# Chlorocebus sabaeus FEN1 (Flap endonuclease 1) [A0A0D9R2B2]

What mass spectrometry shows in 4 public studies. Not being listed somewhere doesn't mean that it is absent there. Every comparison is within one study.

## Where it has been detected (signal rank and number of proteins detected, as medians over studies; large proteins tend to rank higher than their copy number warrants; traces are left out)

- Vero E6 cells | no. 320 of 5100 (2 studies, 130 to 510)
- Vero E6 cells (Chlorocebus sabaeus with Severe acute respiratory syndrome coronavirus 2) | no. 470 of 4400 (3 studies, 190 to 1400)
- COS-7 cells | no. 700 of 7900 (1 study)